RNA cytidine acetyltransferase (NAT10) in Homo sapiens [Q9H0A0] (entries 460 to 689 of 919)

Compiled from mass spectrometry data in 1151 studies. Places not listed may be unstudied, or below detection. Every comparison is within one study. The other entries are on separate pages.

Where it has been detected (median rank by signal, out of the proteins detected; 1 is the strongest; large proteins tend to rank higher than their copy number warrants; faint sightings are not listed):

  AMO-1 cells; rank 1400 of 3900 (2 studies)
  epidermal keratinocytes; rank 1300 of 3400 (2 studies, 930 to 1700)
  NCI-H838 cells; rank 1300 of 3100 (1 study)
  HMy2.C1R cells; rank 2000 of 7700 (1 study)
  glioblastoma primary cells; rank 1300 of 3200 (1 study)
  hematopoietic stem cells; rank 1300 of 3500 (1 study)
  Ishikawa cells; rank 1700 of 5400 (2 studies, 860 to 2500)
  NT2-D1 cells; rank 1600 of 4800 (1 study)
  AGS cells; rank 1700 of 5300 (3 studies, 1400 to 1900)
  cerebral organoids; rank 1800 of 6100 (7 studies, 1100 to 2600)
  breast tumor; rank 1600 of 4600 (5 studies, 860 to 2900)
  bone marrow leukemic blasts; rank 1100 of 2200 (1 study)
  Caki-2 cells; rank 1300 of 3300 (1 study)
  ACH-3P cells; rank 1200 of 2600 (1 study)
  colorectal adenoma; rank 1700 of 5200 (2 studies, 1500 to 1900)
  epithelial cells; rank 1300 of 2900 (1 study)
  neuroepithelial stem cells; rank 1300 of 3200 (1 study)
  pleura; rank 1700 of 5500 (1 study)
  iPSC-derived retinal pigment epithelium; rank 2000 of 7600 (1 study)
  hTERT RPE-1 cells; rank 2000 of 7100 (3 studies, 580 to 2300)
  choroid plexus organoids; rank 1900 of 6300 (1 study)
  MFM223 and MDA-MB-231 cells; rank 2000 of 6900 (1 study)
  CD4+ CAR-T cells; rank 1700 of 5100 (1 study)
  colorectal tumor; rank 1700 of 5100 (4 studies, 940 to 2100)
  RPTEC/TERT1 cells; rank 1400 of 3300 (2 studies, 1300 to 1400)
  MCF7-TR cells; rank 850 of 1300 (1 study)
  LGG275 astrocytoma cells; rank 1800 of 5300 (1 study)
  coronary artery endothelial cells; rank 1700 of 4800 (1 study)
  EBC-1 cells; rank 2000 of 7100 (1 study)
  NCI-H660 cells; rank 2400 of 9500 (1 study)
  C3A cells; rank 1400 of 3400 (1 study)
  iPSC-derived cardiomyocytes; rank 1900 of 6200 (5 studies, 660 to 3200)
  NCH82 cells; rank 1200 of 2600 (1 study)
  intrahepatic cholangiocarcinoma cell lines; rank 1300 of 2700 (1 study)
  cortical organoids; rank 1700 of 4900 (4 studies, 1300 to 2500)
  brainstem organoids; rank 1300 of 3000 (1 study)
  SK-N-SH cells; rank 1400 of 3300 (1 study)
  SUIT-2 cells; rank 1200 of 2300 (2 studies, 980 to 1400)
  iPSC-derived dopaminergic neurons; rank 2300 of 8800 (1 study)
  PeTa cells; rank 1500 of 3700 (1 study)
  transplanted colon organoids; rank 1700 of 4700 (1 study)
  cholangiocytes; rank 2200 of 7500 (1 study)
  SK-N-SH cells (Homo sapiens with Severe acute respiratory syndrome coronavirus 2); rank 1700 of 4600 (1 study)
  HPDE cells; rank 1300 of 2500 (1 study)
  umbilical cord blood; rank 1200 of 2200 (1 study)
  SK-N-SH cells (Homo sapiens with Japanese encephalitis virus); rank 1400 of 3200 (1 study)
  WM-266-4 cells; rank 1300 of 2500 (1 study)
  metastatic pancreatic ductal adenocarcinoma tumor; rank 2100 of 7000 (1 study)
  nasal mucosa; rank 1600 of 4000 (1 study)
  aortic smooth muscle cells; rank 1800 of 5300 (1 study)
  NBL-S cells; rank 1600 of 3900 (1 study)
  dentate gyrus; rank 1800 of 4900 (1 study)
  epidermis; rank 1300 of 2600 (1 study)
  DKFZ-BT66 cells; rank 1900 of 5700 (1 study)
  BT12 cells; rank 1200 of 2400 (1 study)
  pelvis; rank 1900 of 5400 (1 study)
  hepatocytes; rank 1900 of 5100 (3 studies, 1600 to 2000)
  esophagus; rank 2000 of 5900 (2 studies, 1400 to 2600)
  induced hepatocytes; rank 2000 of 5900 (1 study)
  granulosa cells; rank 1600 of 4000 (4 studies, 1000 to 1900)
  mesenchymal stem cells; rank 1800 of 4800 (4 studies, 640 to 2200)
  skeletal muscle; rank 1900 of 5100 (1 study)
  intracellular in epithelial cells (Pseudomonas aeruginosa with Homo sapiens); rank 1700 of 4200 (1 study)
  bone marrow stromal stem cells; rank 1600 of 3700 (1 study)
  jejunal enteroids; rank 2200 of 6700 (1 study)
  lung; rank 2300 of 7300 (4 studies, 1500 to 3100)
  NCI-H2030 cells; rank 2000 of 5600 (2 studies, 1800 to 2200)
  prostate tumor xenograft; rank 1000 of 1500 (1 study)
  astrocytes; rank 1800 of 4800 (2 studies, 1500 to 2200)
  KGN cells; rank 1700 of 4100 (3 studies, 1400 to 2500)
  HCT-15 cells; rank 2000 of 5400 (1 study)
  exocrine pancreas; rank 2000 of 5800 (2 studies, 1900 to 2200)
  tonsil; rank 1900 of 5000 (1 study)
  pelvis bone marrow; rank 2000 of 5500 (1 study)
  pancreatic islets; rank 2100 of 5800 (2 studies, 1500 to 2700)
  low-density neutrophils; rank 1500 of 3200 (1 study)
  pancreatic neuroendocrine neoplasm; rank 2300 of 7000 (1 study)
  Hs 766T cells; rank 1300 of 2100 (1 study)
  skin; rank 2000 of 5200 (3 studies, 1500 to 2200)
  cortical plate; rank 1400 of 2600 (1 study)
  GSC456 glioblastoma stem cells; rank 2300 of 7000 (1 study)
  testis; rank 2100 of 5700 (1 study)
  ovarian carcinoma; rank 1800 of 4400 (1 study)
  SK-MEL-239 cells; rank 1900 of 4700 (1 study)
  trophectoderm stem cells; rank 1500 of 3000 (1 study)
  skin organoid epidermis; rank 2300 of 7100 (1 study)
  SGBS preadipocytes; rank 1400 of 2600 (1 study)
  SQ20B cells; rank 1600 of 3200 (1 study)
  colon; rank 1900 of 4400 (3 studies, 500 to 2600)
  HFE cells; rank 1100 of 1700 (1 study)
  liver spheroids; rank 2200 of 5900 (1 study)
  urinary bladder; rank 1900 of 4600 (1 study)
  differentiated neurons; rank 1600 of 3200 (1 study)
  kidney organoids; rank 1700 of 3500 (1 study)
  Huh-7 Lunet cells; rank 1500 of 2700 (1 study)
  UPMD2 cells; rank 1600 of 3200 (1 study)
  lung adenocarcinoma cells; rank 2400 of 7100 (2 studies, 1900 to 2900)
  skull; rank 1900 of 4200 (2 studies, 940 to 2800)
  IMR-90 cells; rank 2500 of 7500 (1 study)
  HK-2 cells; rank 2000 of 4600 (2 studies, 1800 to 2100)
  SK-N-BE(2)-C cells; rank 2000 of 4700 (1 study)
  prostate cancer organoids; rank 2400 of 7100 (1 study)
  RERF-LC-KJ cells; rank 1700 of 3300 (1 study)
  SaOS-2 cells; rank 2100 of 5400 (2 studies, 1600 to 2700)
  SK-N-SH cells (Homo sapiens with West Nile virus); rank 1600 of 3200 (1 study)
  myospheres; rank 1400 of 2500 (1 study)
  chronic lymphocytic leukemia cells; rank 1800 of 3800 (3 studies, 1300 to 2100)
  pancreatic duct-like organoids; rank 2100 of 5000 (2 studies)
  MKL-1 cells (Homo sapiens with Merkel cell polyomavirus); rank 1800 of 3900 (1 study)
  pancreatic tumor; rank 2700 of 8200 (2 studies, 2200 to 3100)
  bronchial epithelial cells; rank 1800 of 3700 (3 studies, 1000 to 2500)
  keratinocytes; rank 1900 of 4100 (6 studies, 1100 to 2200)
  skeletal muscle fibers; rank 1600 of 2800 (2 studies, 1400 to 1700)
  LN-18 cells; rank 1400 of 2300 (1 study)
  intestine; rank 1500 of 2600 (1 study)
  NLF cells; rank 1800 of 3600 (1 study)
  DAOY cells; rank 2300 of 5900 (2 studies, 1500 to 3100)
  patient-derived glioblastoma cells; rank 1900 of 4100 (1 study)
  adipocytes; rank 1700 of 3000 (1 study)
  pancreas; rank 2400 of 6300 (2 studies, 1800 to 3000)
  Huh7 xenograft tumor (Homo sapiens with Mus musculus); rank 2000 of 4400 (1 study)
  IMR-32 cells; rank 1700 of 3200 (1 study)
  double-positive cells; rank 2300 of 5800 (1 study)
  MUTZ-3 cells; rank 2000 of 4200 (1 study)
  adrenal gland; rank 2500 of 6900 (2 studies, 1200 to 3900)
  neural stem cell spheroids; rank 1600 of 2600 (1 study)
  metastatic tumor; rank 1400 of 2100 (1 study)
  SCC61 cells; rank 1800 of 3300 (1 study)
  podocytes; rank 1700 of 2900 (1 study)
  coronary artery smooth muscle cells; rank 2000 of 4000 (1 study)
  pancreatic tumor epithelium; rank 1800 of 3200 (1 study)
  intermediate monocytes; rank 2000 of 4100 (1 study)
  dermal fibroblasts; rank 2400 of 5800 (7 studies, 1800 to 3500)
  lung tumor; rank 2200 of 4700 (5 studies, 1600 to 4800)
  blastocyst; rank 2400 of 5800 (1 study)
  HGEK-16 gingival keratinocytes; rank 1800 of 3100 (1 study)
  neurons; rank 2400 of 5800 (1 study)
  endometrium; rank 2000 of 4000 (1 study)
  HGEK-16 gingival keratinocytes (Homo sapiens with Aggregatibacter aphrophilus with Aggregatibacter actinomycetemcomitans); rank 1900 of 3300 (1 study)
  AC16 cells (Homo sapiens with Severe acute respiratory syndrome coronavirus 2); rank 2200 of 4400 (1 study)
  skin fibroblasts; rank 2200 of 4500 (6 studies, 810 to 3600)
  skull bone marrow; rank 2200 of 4300 (1 study)
  iPSC-derived cortical neurons; rank 2400 of 5500 (2 studies, 1600 to 3200)
  differentiated neural progenitor cells; rank 2500 of 5900 (1 study)
  bone marrow mesenchymal stromal cells; rank 2300 of 4800 (2 studies, 2000 to 2600)
  kidney; rank 2600 of 6400 (1 study)
  colon mucosa; rank 2200 of 4600 (2 studies, 1900 to 2600)
  ABC-1 cells; rank 1900 of 3300 (1 study)
  stratum corneum; rank 2000 of 3500 (1 study)
  AC16 cells; rank 2700 of 6500 (2 studies, 1600 to 3700)
  HK-2 cells (Homo sapiens with Severe acute respiratory syndrome coronavirus 2); rank 2200 of 4300 (1 study)
  nasal epithelium ALI culture (Homo sapiens with Severe acute respiratory syndrome coronavirus 2); rank 2200 of 4300 (1 study)
  dental pulp stem cells; rank 2200 of 4400 (1 study)
  liver; rank 2300 of 4700 (10 studies, middle half 1900 to 2700)
  oral squamous cell carcinoma; rank 2300 of 4600 (1 study)
  nasal epithelium ALI culture; rank 2200 of 4300 (1 study)
  pluripotent stem cell-derived neurons; rank 2200 of 4100 (1 study)
  PL45 cells; rank 1700 of 2500 (1 study)
  HGEK-16 gingival keratinocytes (Homo sapiens with Aggregatibacter aphrophilus); rank 2000 of 3300 (1 study)
  soleus muscle; rank 2600 of 5800 (1 study)
  bronchial epithelial cells (Homo sapiens with Severe acute respiratory syndrome coronavirus 2); rank 2500 of 5400 (1 study)
  SNU-387 cells; rank 2800 of 6300 (2 studies, 2600 to 2900)
  vertebra; rank 2700 of 5700 (1 study)
  Purkinje cells; rank 2100 of 3400 (1 study)
  cardiac microtissue; rank 2100 of 3300 (1 study)
  monocytes; rank 2200 of 3900 (1 study)
  monocyte-derived macrophages; rank 2700 of 5800 (4 studies, 1100 to 4000)
  olfactory neuroepithelial cells; rank 2000 of 2900 (1 study)
  epidermis of skin equivalent; rank 2200 of 3700 (1 study)
  stem cell-derived cardiomyocyte aggregates; rank 2300 of 4000 (1 study)
  LN-229 cells; rank 2000 of 2900 (1 study)
  craniopharyngioma; rank 2200 of 3600 (1 study)
  HGEK-16 gingival keratinocytes (Homo sapiens with Aggregatibacter actinomycetemcomitans); rank 2100 of 3300 (1 study)
  bronchial epithelial cells (Homo sapiens with Severe acute respiratory syndrome-related coronavirus); rank 2700 of 5400 (1 study)
  primary hepatocytes; rank 2700 of 5400 (2 studies, 2100 to 3400)
  pancreatic cancer cell lines; rank 2200 of 3500 (1 study)
  synovial fibroblasts; rank 2900 of 6000 (1 study)
  adipose-derived stem cells; rank 2100 of 3100 (1 study)
  H4 neuroglioma cells; rank 2200 of 3500 (1 study)
  breast; rank 3100 of 6600 (2 studies, 1200 to 4900)
  frontal lobe; rank 2100 of 3000 (1 study)
  myoblasts (Homo sapiens with Zika virus); rank 2200 of 3300 (1 study)
  germinal vesicle oocytes; rank 3000 of 6000 (1 study)
  colon goblet cells; rank 3200 of 6800 (1 study)
  pancreatic stroma; rank 2900 of 5300 (1 study)
  cardiac organoids; rank 2800 of 5000 (2 studies, 1600 to 4100)
  skeletal muscle myotubes; rank 2400 of 3400 (2 studies, 2300 to 2400)
  prefrontal cortex; rank 3700 of 8500 (1 study)
  exocrine pancreas parenchyma; rank 3200 of 5900 (1 study)
  microglia; rank 3500 of 7200 (1 study)
  brain; rank 3000 of 5100 (1 study)
  articular chondrocytes; rank 3600 of 7200 (1 study)
  BeWo b30 cells; rank 2700 of 4000 (1 study)
  lung microvascular endothelial cells; rank 2900 of 4600 (1 study)
  HFF cells infected with parasites (Toxoplasma gondii with Homo sapiens); rank 2800 of 4000 (1 study)
  cultured adipocytes; rank 3400 of 6000 (1 study)
  kidney tubulointerstitium; rank 3600 of 6800 (1 study)
  intestinal organoid monolayers (Homo sapiens with microbial community); rank 3500 of 6300 (1 study)
  brain organoids (Homo sapiens with Oropouche virus); rank 3300 of 5200 (1 study)
  kidney tubules; rank 3300 of 5000 (1 study)
  2-cell embryo; rank 3800 of 6100 (1 study)
  thoracic aorta; rank 4000 of 6800 (1 study)
  jejunal mucosa; rank 4300 of 6400 (1 study)
  LX-2 cells; rank 4800 of 7300 (2 studies, 4700 to 4900)

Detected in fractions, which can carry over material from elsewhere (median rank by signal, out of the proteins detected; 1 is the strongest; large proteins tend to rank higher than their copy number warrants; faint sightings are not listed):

  HCT116 cells, nucleoli; rank 26 of 970 (1 study)
  H1299 cells, nuclear inclusions; rank 62 of 3300 (1 study)
  SU-DHL-5 cells, chromatin; rank 96 of 3400 (1 study)
  HEK293 cells, chromatin; rank 110 of 4500 (1 study)
  naive pluripotent stem cells, chromatin; rank 130 of 5600 (1 study)
  KBM-7 cells, chromatin; rank 110 of 3200 (1 study)
  HAP1 cells, nucleus; rank 98 of 2400 (1 study)
  HCT116 cells, nucleus; rank 130 of 3100 (4 studies, 61 to 290)
  RPE1 cells, chromatin; rank 160 of 4600 (1 study)
  foreskin fibroblasts, nucleus; rank 170 of 4500 (1 study)
  HEK293T cells, microsomes; rank 210 of 6400 (1 study)
  Huh7 cells, nucleus; rank 180 of 4200 (1 study)
  fibroblasts, nucleus (Homo sapiens with Murine respirovirus); rank 230 of 6600 (1 study)
  fibroblasts, nucleus; rank 240 of 6600 (1 study)
  HL-60 cells, nucleus; rank 120 of 1300 (1 study)
  REH cells, nucleus; rank 130 of 1400 (1 study)
  PNT2 cells, membranes; rank 190 of 3000 (1 study)
  BEL-1 cells, cell surface; rank 170 of 2300 (1 study)
  keratinocytes, integrin adhesion complexes; rank 140 of 1500 (1 study)
  KOPN-8 cells, cell surface; rank 180 of 2100 (1 study)
  HEK293 cells, Sarkosyl-soluble fraction; rank 230 of 3300 (1 study)
  PC-3 cells, membranes; rank 280 of 4600 (1 study)
  U2OS cells, microtubule-enriched residue; rank 230 of 2800 (1 study)
  BV-173 cells, cell surface; rank 230 of 2500 (1 study)
  HCT116 cells, membranes; rank 230 of 2400 (1 study)
  RS4;11 cells, cell surface; rank 240 of 2600 (1 study)